## Pleurotus ostreatus AIM41, Altered inheritance of mitochondria protein 41

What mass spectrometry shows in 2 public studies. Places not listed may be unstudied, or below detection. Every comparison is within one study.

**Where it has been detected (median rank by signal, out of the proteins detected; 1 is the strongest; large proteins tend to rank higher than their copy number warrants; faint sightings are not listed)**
  cultured cells: rank 1200 of 3900 (1 study)

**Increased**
  xylose only vs glucose only as carbon source, in Pleurotus ostreatus mycelium grown in submerged culture: 3.7× (n=2)
  30% glucose/70% xylose vs glucose only as carbon source, in Pleurotus ostreatus mycelium grown in submerged culture: 2.1× (n=2)